Chd1 Chromodomain-helicase-DNA-binding protein 1 in Drosophila melanogaster

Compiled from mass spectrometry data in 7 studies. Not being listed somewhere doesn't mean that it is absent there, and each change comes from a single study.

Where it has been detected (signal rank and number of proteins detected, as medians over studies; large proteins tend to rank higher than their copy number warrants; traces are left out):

  prepupa — #2800 of 6900 (1 study)
  larva — #2400 of 5000 (1 study)
  S2R+ cells — #2300 of 4200 (1 study)
  head — #3300 of 6200 (2 studies, 3200 to 3500)

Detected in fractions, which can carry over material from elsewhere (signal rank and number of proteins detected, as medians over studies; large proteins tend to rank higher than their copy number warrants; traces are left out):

  S2 cells, lipid droplets — #1200 of 4100 (1 study)

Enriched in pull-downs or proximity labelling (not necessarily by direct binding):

  poly(I:C) vs poly(C) [nucleic acid affinity pull-downs from lysates of Drosophila melanogaster S2 cells]: 3.6x (n=4)
  double-stranded ISD vs single-stranded ISD DNA [nucleic acid affinity pull-downs from lysates of Drosophila melanogaster S2 cells]: quantified only in dsISD DNA (n=3)
  anti-RPII215 IP vs control IgG IP, untreated cells [immunoprecipitates from Drosophila melanogaster S2 cells]: 6.6x (n=6)